CENH3 Histone H3-like centromeric protein CENH3 in Arabidopsis thaliana

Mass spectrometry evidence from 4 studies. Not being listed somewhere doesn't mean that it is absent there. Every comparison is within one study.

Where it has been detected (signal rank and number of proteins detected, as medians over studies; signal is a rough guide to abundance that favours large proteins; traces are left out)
  seed  rank 910 of 7800 (1 study)
  whole plant  rank 5000 of 10000 (1 study)

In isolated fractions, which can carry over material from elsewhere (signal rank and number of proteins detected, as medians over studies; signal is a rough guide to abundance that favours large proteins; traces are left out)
  inflorescence, nuclei-enriched extract  rank 780 of 3200 (1 study)

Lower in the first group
  proUBQ10::sfGFP-MfnG (OMY-producing) vs wild type [shoots of 14-day-old Arabidopsis thaliana seedlings grown on MS Gelzan plates]: 1.9-fold (n=3)